# At2g35830 – AT2G35830 protein in Arabidopsis thaliana

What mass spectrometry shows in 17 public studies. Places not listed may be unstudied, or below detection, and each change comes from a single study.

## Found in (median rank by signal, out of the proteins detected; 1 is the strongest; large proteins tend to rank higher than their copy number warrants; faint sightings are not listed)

* whole plant	rank 1500 of 7300 (2 studies, 1500 to 1600)
* leaf	rank 1500 of 3000 (5 studies, 1300 to 2100)
* rosette	rank 1500 of 2500 (1 study)
* seedling	rank 2300 of 5100 (6 studies, 1600 to 3000)
* leaf epidermis	rank 2100 of 3700 (1 study)
* leaf epidermis (Arabidopsis thaliana with Fusarium graminearum)	rank 2300 of 3600 (1 study)

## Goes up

* whole seedlings of Arabidopsis thaliana Col-0 grown 3 days in the dark | 24 h white light vs 0 h (etiolated) | 1.7x (n=3)
* whole seedlings of Arabidopsis thaliana Col-0 grown 3 days in the dark | 48 h white light vs 0 h (etiolated) | 2.4x (n=3)
* whole seedlings of Arabidopsis thaliana Col-0 grown 3 days in the dark | 72 h white light vs 0 h (etiolated) | 3.4x (n=3)
* whole seedlings of Arabidopsis thaliana Col-0 grown 3 days in the dark | 96 h white light vs 0 h (etiolated) | 3.2x (n=3)

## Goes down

* leaves of mature rosette of Arabidopsis thaliana | ciaf1-1 mutant vs wild type Col-0 | 1.3x (n=2)
* Arabidopsis thaliana Col-0 plants | nitrogen starvation vs control with nitrogen | 2.4x (n=4)
* Arabidopsis thaliana plants | nitrogen starvation vs control with nitrogen, in atg5 knockout | 1.9x (n=4)